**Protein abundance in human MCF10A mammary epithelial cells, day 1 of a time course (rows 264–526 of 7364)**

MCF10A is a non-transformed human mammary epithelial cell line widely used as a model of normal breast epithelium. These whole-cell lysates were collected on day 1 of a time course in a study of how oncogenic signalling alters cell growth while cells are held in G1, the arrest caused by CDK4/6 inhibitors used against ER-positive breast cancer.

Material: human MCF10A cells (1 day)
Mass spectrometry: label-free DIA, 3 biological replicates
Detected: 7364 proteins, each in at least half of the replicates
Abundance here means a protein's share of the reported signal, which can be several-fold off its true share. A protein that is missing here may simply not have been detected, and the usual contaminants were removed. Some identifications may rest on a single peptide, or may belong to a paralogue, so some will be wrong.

Rank	Gene	Accession	Protein	Abundance (%)
264	HBS1L	Q9Y450	HBS1-like protein	0.062
265	PAICS	P22234	Bifunctional phosphoribosylaminoimidazole carboxylase/phosphoribosylaminoimidazole succinocarboxamide synthetase	0.061
266	ILF2	Q12905	Interleukin enhancer-binding factor 2	0.06
267	HDGF	P51858	Hepatoma-derived growth factor	0.06
268	SERBP1	Q8NC51	SERPINE1 mRNA-binding protein 1	0.06
269	SRSF1	Q07955	Serine/arginine-rich splicing factor 1	0.059
270	CAPNS1	P04632	Calpain small subunit 1	0.059
271	PLIN3	O60664	Perilipin-3	0.059
272	LCP1	P13796	Plastin-2	0.059
273	DHX15	O43143	ATP-dependent RNA helicase DHX15	0.059
274	HNRNPR	O43390	Heterogeneous nuclear ribonucleoprotein R	0.059
275	ATP2A2	P16615	Sarcoplasmic/endoplasmic reticulum calcium ATPase 2	0.059
276	EIF3B	P55884	Eukaryotic translation initiation factor 3 subunit B	0.058
277	CAND1	Q86VP6	Cullin-associated NEDD8-dissociated protein 1	0.058
278	SLC25A3	Q00325	Solute carrier family 25 member 3	0.058
279	TUFM	P49411	Elongation factor Tu, mitochondrial	0.058
280	SNRNP200	O75643	U5 small nuclear ribonucleoprotein 200 kDa helicase	0.058
281	TPT1	P13693	Translationally-controlled tumor protein	0.058
282	HMGCS1	Q01581	Hydroxymethylglutaryl-CoA synthase, cytoplasmic	0.058
283	GSTO1	P78417	Glutathione S-transferase omega-1	0.057
284	LARS1	Q9P2J5	Leucine--tRNA ligase, cytoplasmic	0.057
285	RPS28	P62857	Small ribosomal subunit protein eS28	0.057
286	RAB7A	P51149	Ras-related protein Rab-7a	0.057
287	PPA1	Q15181	Inorganic pyrophosphatase	0.057
288	HNRNPL	P14866	Heterogeneous nuclear ribonucleoprotein L	0.057
289	RUVBL2	Q9Y230	RuvB-like 2	0.056
290	PPP2R1A	P30153	Serine/threonine-protein phosphatase 2A 65 kDa regulatory subunit A alpha isoform	0.056
291	NSUN2	Q08J23	RNA cytosine C(5)-methyltransferase NSUN2	0.056
292	ENO3	P13929	Beta-enolase	0.056
293	ATP1A1	P05023	Sodium/potassium-transporting ATPase subunit alpha-1	0.056
294	AHNAK2	Q8IVF2	Protein AHNAK2	0.056
295	MACROH2A1	O75367	Core histone macro-H2A.1	0.056
296	TUBA4A	P68366	Tubulin alpha-4A chain	0.056
297	EFTUD2	Q15029	116 kDa U5 small nuclear ribonucleoprotein component	0.055
298	RPL32	P62910	Large ribosomal subunit protein eL32	0.055
299	PDCD6IP	Q8WUM4	Programmed cell death 6-interacting protein	0.055
300	ST13	P50502	Hsc70-interacting protein	0.055
301	ANGEL2	Q5VTE6	Protein angel homolog 2	0.055
302	OAT	P04181	Ornithine aminotransferase, mitochondrial	0.055
303	HMGB1	P09429	High mobility group protein B1	0.055
304	TRAP1	Q12931	Heat shock protein 75 kDa, mitochondrial	0.054
305	RUVBL1	Q9Y265	RuvB-like 1	0.054
306	RPS24	P62847	Small ribosomal subunit protein eS24	0.054
307	RPL35	P42766	Large ribosomal subunit protein uL29	0.054
308	MATR3	P43243	Matrin-3	0.053
309	RPN2	P04844	Dolichyl-diphosphooligosaccharide--protein glycosyltransferase subunit 2	0.053
310	GOT2	P00505	Aspartate aminotransferase, mitochondrial	0.053
311	PSMD11	O00231	26S proteasome non-ATPase regulatory subunit 11	0.053
312	HNRNPA3	P51991	Heterogeneous nuclear ribonucleoprotein A3	0.053
313	FAU	E9PR30	40S ribosomal protein S30	0.052
314	RPL28	P46779	Large ribosomal subunit protein eL28	0.052
315	CACYBP	Q9HB71	Calcyclin-binding protein	0.052
316	COPB1	P53618	Coatomer subunit beta	0.052
317	EZR	P15311	Ezrin	0.052
318	KRT19	P08727	Keratin, type I cytoskeletal 19	0.052
319	FUBP1	Q96AE4	Far upstream element-binding protein 1	0.052
320	RPL22	P35268	Large ribosomal subunit protein eL22	0.051
321	CTNNA1	P35221	Catenin alpha-1	0.051
322	MACF1	H3BPE1	Microtubule-actin cross-linking factor 1, isoforms 1/2/3/5	0.051
323	LRRC59	Q96AG4	Leucine-rich repeat-containing protein 59	0.051
324	RAB6A	P20340	Ras-related protein Rab-6A	0.051
325	HYOU1	Q9Y4L1	Hypoxia up-regulated protein 1	0.051
326	RPL19	P84098	Large ribosomal subunit protein eL19	0.051
327	RPL35A	P18077	Large ribosomal subunit protein eL33	0.051
328	IMPDH2	P12268	Inosine-5'-monophosphate dehydrogenase 2	0.051
329	NQO1	P15559	NAD(P)H dehydrogenase [quinone] 1	0.051
330	DIAPH1	O60610	Protein diaphanous homolog 1	0.05
331	ATP1A3	P13637	Sodium/potassium-transporting ATPase subunit alpha-3	0.05
332	RPL18A	Q02543	Large ribosomal subunit protein eL20	0.05
333	GARS1	P41250	Glycine--tRNA ligase	0.05
334	PARK7	Q99497	Parkinson disease protein 7	0.05
335	TCOF1	E7ETY2	Treacle protein	0.05
336	RPS12	P25398	Small ribosomal subunit protein eS12	0.05
337	BZW2	Q9Y6E2	eIF5-mimic protein 1	0.05
338	HNRNPD	Q14103	Heterogeneous nuclear ribonucleoprotein D0	0.049
339	RPS20	P60866	Small ribosomal subunit protein uS10	0.049
340	ITGB1	P05556	Integrin beta-1	0.049
341	FDPS	P14324	Farnesyl pyrophosphate synthase	0.049
342	NACA	E9PAV3	Nascent polypeptide-associated complex subunit alpha, muscle-specific form	0.049
343	SERPINH1	P50454	Serpin H1	0.049
344	EIF3C	Q99613	Eukaryotic translation initiation factor 3 subunit C	0.049
345	RAB11B	Q15907	Ras-related protein Rab-11B	0.049
346	DDOST	P39656	Dolichyl-diphosphooligosaccharide--protein glycosyltransferase 48 kDa subunit	0.049
347	PSMA7	O14818	Proteasome subunit alpha type-7	0.048
348	PSMA1	P25786	Proteasome subunit alpha type-1	0.048
349	PSMC3	P17980	26S proteasome regulatory subunit 6A	0.048
350	IDH1	O75874	Isocitrate dehydrogenase [NADP] cytoplasmic	0.048
351	PSMC2	P35998	26S proteasome regulatory subunit 7	0.048
352	CBR1	P16152	Carbonyl reductase [NADPH] 1	0.048
353	RPL36	Q9Y3U8	Large ribosomal subunit protein eL36	0.047
354	HSP90AB3P	Q58FF7	Putative heat shock protein HSP 90-beta-3	0.047
355	NAP1L1	P55209	Nucleosome assembly protein 1-like 1	0.047
356	EIF3L	Q9Y262	Eukaryotic translation initiation factor 3 subunit L	0.047
357	PRPF8	Q6P2Q9	Pre-mRNA-processing-splicing factor 8	0.046
358	ETF1	P62495	Eukaryotic peptide chain release factor subunit 1	0.046
359	EIF2S1	P05198	Eukaryotic translation initiation factor 2 subunit 1	0.046
360	PCBP1	Q15365	Poly(rC)-binding protein 1	0.046
361	RPS23	P62266	Small ribosomal subunit protein uS12	0.046
362	HARS1	P12081	Histidine--tRNA ligase, cytoplasmic	0.046
363	ACOT7	O00154	Cytosolic acyl coenzyme A thioester hydrolase	0.046
364	RPL21	P46778	Large ribosomal subunit protein eL21	0.046
365	SRSF3	P84103	Serine/arginine-rich splicing factor 3	0.045
366	MVP	Q14764	Major vault protein	0.045
367	RRBP1	Q9P2E9	Ribosome-binding protein 1	0.045
368	ACAA2	P42765	3-ketoacyl-CoA thiolase, mitochondrial	0.045
369	HADHB	P55084	Trifunctional enzyme subunit beta, mitochondrial	0.045
370	VARS1	P26640	Valine--tRNA ligase	0.045
371	TALDO1	P37837	Transaldolase	0.045
372	RPS11	P62280	Small ribosomal subunit protein uS17	0.045
373	SQOR	Q9Y6N5	Sulfide:quinone oxidoreductase, mitochondrial	0.044
374	PHGDH	O43175	D-3-phosphoglycerate dehydrogenase	0.044
375	BSG	P35613	Basigin	0.044
376	SSB	P05455	Lupus La protein	0.044
377	STX5	Q13190	Syntaxin-5	0.044
378	PSMD3	O43242	26S proteasome non-ATPase regulatory subunit 3	0.044
379	LTA4H	P09960	Leukotriene A-4 hydrolase	0.044
380	MAT2A	P31153	S-adenosylmethionine synthase isoform type-2	0.043
381	TRIM28	Q13263	Transcription intermediary factor 1-beta	0.043
382	YWHAB	P31946	14-3-3 protein beta/alpha	0.043
383	SF3B3	Q15393	Splicing factor 3B subunit 3	0.043
384	ACTR3	P61158	Actin-related protein 3	0.043
385	EIF3E	P60228	Eukaryotic translation initiation factor 3 subunit E	0.043
386	CTTN	Q14247	Src substrate cortactin	0.042
387	KIF5B	P33176	Kinesin-1 heavy chain	0.042
388	KHSRP	Q92945	Far upstream element-binding protein 2	0.042
389	COPG1	Q9Y678	Coatomer subunit gamma-1	0.042
390	PSMD13	Q9UNM6	26S proteasome non-ATPase regulatory subunit 13	0.042
391	EHD1	Q9H4M9	EH domain-containing protein 1	0.042
392	EIF2S3	P41091	Eukaryotic translation initiation factor 2 subunit 3	0.042
393	RSL1D1	O76021	Ribosomal L1 domain-containing protein 1	0.042
394	PEBP1	P30086	Phosphatidylethanolamine-binding protein 1	0.042
395	RANBP1	P43487	Ran-specific GTPase-activating protein	0.042
396	RBMX	P38159	RNA-binding motif protein, X chromosome	0.041
397	BTF3	P20290	Transcription factor BTF3	0.041
398	PSMC1	P62191	26S proteasome regulatory subunit 4	0.041
399	ARPC2	O15144	Actin-related protein 2/3 complex subunit 2	0.041
400	TBCA	O75347	Tubulin-specific chaperone A	0.041
401	KARS1	Q15046	Lysine--tRNA ligase	0.041
402	ATP5PO	P48047	ATP synthase peripheral stalk subunit OSCP, mitochondrial	0.041
403	TOP1	P11387	DNA topoisomerase 1	0.041
404	SCRIB	Q14160	Protein scribble homolog	0.041
405	GMPS	P49915	GMP synthase [glutamine-hydrolyzing]	0.041
406	MDH1	P40925	Malate dehydrogenase, cytoplasmic	0.04
407	AP2B1	P63010	AP-2 complex subunit beta	0.04
408	SF3B1	O75533	Splicing factor 3B subunit 1	0.04
409	HINT1	P49773	Adenosine 5'-monophosphoramidase HINT1	0.04
410	DBI	P07108	Acyl-CoA-binding protein	0.04
411	DDX1	Q92499	ATP-dependent RNA helicase DDX1	0.039
412	FABP5	Q01469	Fatty acid-binding protein 5	0.039
413	ARPC4	P59998	Actin-related protein 2/3 complex subunit 4	0.039
414	RPL34	P49207	Large ribosomal subunit protein eL34	0.039
415	ARHGDIA	P52565	Rho GDP-dissociation inhibitor 1	0.039
416	NUDC	Q9Y266	Nuclear migration protein nudC	0.039
417	S100A13	Q99584	Protein S100-A13	0.039
418	XPO1	O14980	Exportin-1	0.039
419	COPB2	P35606	Coatomer subunit beta'	0.039
420	SNU13	A0A3B3IUA2	Ribonucloprotein	0.039
421	SEPTIN9	Q9UHD8	Septin-9	0.039
422	RPS5	P46782	Small ribosomal subunit protein uS7	0.038
423	CSDE1	O75534	Cold shock domain-containing protein E1	0.038
424	UBE2N	P61088	Ubiquitin-conjugating enzyme E2 N	0.038
425	ITGA6	P23229	Integrin alpha-6	0.038
426	AKR1C1	Q04828	Aldo-keto reductase family 1 member C1	0.038
427	ACTR2	P61160	Actin-related protein 2	0.038
428	RTCB	Q9Y3I0	RNA-splicing ligase RtcB homolog	0.038
429	NAMPT	P43490	Nicotinamide phosphoribosyltransferase	0.037
430	NPEPPS	P55786	Puromycin-sensitive aminopeptidase	0.037
431	ARCN1	P48444	Coatomer subunit delta	0.037
432	ERLIN2	O94905	Erlin-2	0.037
433	TFRC	P02786	Transferrin receptor protein 1	0.037
434	PRDX5	P30044	Peroxiredoxin-5, mitochondrial	0.037
435	QARS1	P47897	Glutamine--tRNA ligase	0.037
436	ESYT1	Q9BSJ8	Extended synaptotagmin-1	0.037
437	PSMD1	Q99460	26S proteasome non-ATPase regulatory subunit 1	0.037
438	UPF2	Q9HAU5	Regulator of nonsense transcripts 2	0.037
439	IARS2	Q9NSE4	Isoleucine--tRNA ligase, mitochondrial	0.036
440	AP3B1	O00203	AP-3 complex subunit beta-1	0.036
441	JPT1	Q9UK76	Jupiter microtubule associated homolog 1	0.036
442	AHSA1	O95433	Activator of 90 kDa heat shock protein ATPase homolog 1	0.036
443	CAPZA1	P52907	F-actin-capping protein subunit alpha-1	0.036
444	ALDH18A1	P54886	Delta-1-pyrroline-5-carboxylate synthase	0.036
445	UAP1	Q16222	UDP-N-acetylhexosamine pyrophosphorylase	0.036
446	H2BC12L	P57053	Histone H2B type F-S	0.036
447	CTNND1	O60716	Catenin delta-1	0.036
448	DDB1	Q16531	DNA damage-binding protein 1	0.036
449	YARS1	P54577	Tyrosine--tRNA ligase, cytoplasmic	0.035
450	RAB1B	Q9H0U4	Ras-related protein Rab-1B	0.035
451	PRDX3	P30048	Thioredoxin-dependent peroxide reductase, mitochondrial	0.035
452	UBQLN1	Q9UMX0	Ubiquilin-1	0.035
453	RNPEP	Q9H4A4	Aminopeptidase B	0.035
454	EIF4H	Q15056	Eukaryotic translation initiation factor 4H	0.035
455	RPS21	P63220	Small ribosomal subunit protein eS21	0.035
456	CAPN1	P07384	Calpain-1 catalytic subunit	0.035
457	UBE2L3	P68036	Ubiquitin-conjugating enzyme E2 L3	0.035
458	TPR	P12270	Nucleoprotein TPR	0.035
459	NARS1	O43776	Asparagine--tRNA ligase, cytoplasmic	0.035
460	PUF60	Q9UHX1	Poly(U)-binding-splicing factor PUF60	0.035
461	LGALS3	P17931	Galectin-3	0.034
462	ABCE1	P61221	ATP-binding cassette sub-family E member 1	0.034
463	CKAP4	Q07065	Cytoskeleton-associated protein 4	0.034
464	GLRX3	O76003	Glutaredoxin-3	0.034
465	OLA1	Q9NTK5	Obg-like ATPase 1	0.034
466	DARS1	P14868	Aspartate--tRNA ligase, cytoplasmic	0.034
467	SH3BGRL3	Q9H299	SH3 domain-binding glutamic acid-rich-like protein 3	0.034
468	ACO2	Q99798	Aconitate hydratase, mitochondrial	0.034
469	COTL1	Q14019	Coactosin-like protein	0.034
470	CALU	O43852	Calumenin	0.034
471	LAMB3	Q13751	Laminin subunit beta-3	0.034
472	NIBAN2	Q96TA1	Protein Niban 2	0.034
473	UGP2	Q16851	UTP--glucose-1-phosphate uridylyltransferase	0.033
474	ACADVL	P49748	Very long-chain specific acyl-CoA dehydrogenase, mitochondrial	0.033
475	CAPRIN1	Q14444	Caprin-1	0.033
476	FKBP1A	P62942	Peptidyl-prolyl cis-trans isomerase FKBP1A	0.033
477	CAVIN1	Q6NZI2	Caveolae-associated protein 1	0.033
478	RPL29	P47914	Large ribosomal subunit protein eL29	0.033
479	YWHAQ	P27348	14-3-3 protein theta	0.033
480	SF3B2	Q13435	Splicing factor 3B subunit 2	0.033
481	LARP1	Q6PKG0	La-related protein 1	0.033
482	CAPN2	P17655	Calpain-2 catalytic subunit	0.033
483	APRT	P07741	Adenine phosphoribosyltransferase	0.033
484	SLC7A5	Q01650	Large neutral amino acids transporter small subunit 1	0.033
485	EIF3D	O15371	Eukaryotic translation initiation factor 3 subunit D	0.033
486	KPNA2	P52292	Importin subunit alpha-1	0.033
487	HSD17B4	P51659	Peroxisomal multifunctional enzyme type 2	0.033
488	IPO7	O95373	Importin-7	0.033
489	RAD23B	P54727	UV excision repair protein RAD23 homolog B	0.033
490	UQCRC1	P31930	Cytochrome b-c1 complex subunit 1, mitochondrial	0.032
491	GOT1	P17174	Aspartate aminotransferase, cytoplasmic	0.032
492	SRRM2	Q9UQ35	Serine/arginine repetitive matrix protein 2	0.032
493	PSMD12	O00232	26S proteasome non-ATPase regulatory subunit 12	0.032
494	PSME3	P61289	Proteasome activator complex subunit 3	0.032
495	JUP	P14923	Junction plakoglobin	0.032
496	KTN1	Q86UP2	Kinectin	0.032
497	RPS15	P62841	Small ribosomal subunit protein uS19	0.032
498	PPP1CC	P36873	Serine/threonine-protein phosphatase PP1-gamma catalytic subunit	0.032
499	ANXA8L1	Q5VT79	Annexin A8-like protein 1	0.032
500	PDCD5	O14737	Programmed cell death protein 5	0.032
501	RANGAP1	P46060	Ran GTPase-activating protein 1	0.032
502	SEC31A	D6REX3	Protein transport protein Sec31A	0.032
503	TXNDC5	Q8NBS9	Thioredoxin domain-containing protein 5	0.032
504	CDV3	Q9UKY7	Protein CDV3 homolog	0.032
505	PRMT1	Q99873	Protein arginine N-methyltransferase 1	0.031
506	YWHAG	P61981	14-3-3 protein gamma	0.031
507	MYBBP1A	Q9BQG0	Myb-binding protein 1A	0.031
508	DDX17	Q92841	Probable ATP-dependent RNA helicase DDX17	0.031
509	PSMC5	P62195	26S proteasome regulatory subunit 8	0.031
510	FKBP5	Q13451	Peptidyl-prolyl cis-trans isomerase FKBP5	0.031
511	UQCRC2	P22695	Cytochrome b-c1 complex subunit 2, mitochondrial	0.031
512	LMAN2	Q12907	Vesicular integral-membrane protein VIP36	0.031
513	RPS26	P62854	Small ribosomal subunit protein eS26	0.031
514	PYGL	P06737	Glycogen phosphorylase, liver form	0.031
515	EIF4A3	P38919	Eukaryotic initiation factor 4A-III	0.031
516	EIF4G2	P78344	Eukaryotic translation initiation factor 4 gamma 2	0.031
517	HMGA1	P17096	High mobility group protein HMG-I/HMG-Y	0.03
518	CNDP2	Q96KP4	Cytosolic non-specific dipeptidase	0.03
519	PCNA	P12004	Proliferating cell nuclear antigen	0.03
520	EIF6	P56537	Eukaryotic translation initiation factor 6	0.03
521	SUPT16H	Q9Y5B9	FACT complex subunit SPT16	0.03
522	CTSD	P07339	Cathepsin D	0.03
523	ZYX	Q15942	Zyxin	0.03
524	PEDS1-UBE2V1	I3L0A0	HCG2044781	0.03
525	ACACA	Q13085	Acetyl-CoA carboxylase 1	0.03
526	RBBP7	Q16576	Histone-binding protein RBBP7	0.03